## Mycolicibacterium smegmatis MSMEG_0321 (Transcriptional regulator)

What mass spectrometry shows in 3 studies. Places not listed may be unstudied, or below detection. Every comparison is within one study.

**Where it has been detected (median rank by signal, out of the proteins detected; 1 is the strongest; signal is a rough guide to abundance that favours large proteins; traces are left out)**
• cultured cells — no. 2000 of 3600 (3 studies, 1700 to 2200)

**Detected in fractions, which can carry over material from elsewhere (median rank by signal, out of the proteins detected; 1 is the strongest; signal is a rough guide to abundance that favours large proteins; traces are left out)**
• cultured cells, ribosomes — no. 640 of 3100 (1 study)

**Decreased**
• heat shock 45 °C for 3 h vs 37 °C, wild type [Mycolicibacterium smegmatis MC2 155 cultures grown in 7H9 medium]: 6.9x (n=3)